Chlorocebus sabaeus STRN (Striatin) [A0A0D9RHT8]

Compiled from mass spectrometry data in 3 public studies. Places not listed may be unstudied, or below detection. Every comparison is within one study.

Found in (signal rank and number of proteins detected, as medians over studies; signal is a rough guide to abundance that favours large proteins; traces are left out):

• Vero E6 cells (Chlorocebus sabaeus with Severe acute respiratory syndrome coronavirus 2) — no. 1900 of 5300 (2 studies, 1900 to 2000)
• COS-7 cells — no. 2400 of 7900 (1 study)
• Vero E6 cells — no. 2200 of 6100 (1 study)